PE P-16:1_22:6

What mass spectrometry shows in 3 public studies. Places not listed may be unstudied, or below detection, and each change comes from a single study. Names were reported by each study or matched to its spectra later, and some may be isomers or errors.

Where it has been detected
* MIA PaCa-2 cells (Homo sapiens) — 1 study
* mPDAC1 cells (Mus musculus) — 1 study
* pancreatic cancer cells (Mus musculus) — 1 study

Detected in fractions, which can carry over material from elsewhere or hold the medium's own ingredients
* heart, mitochondria (Mus musculus) — 1 study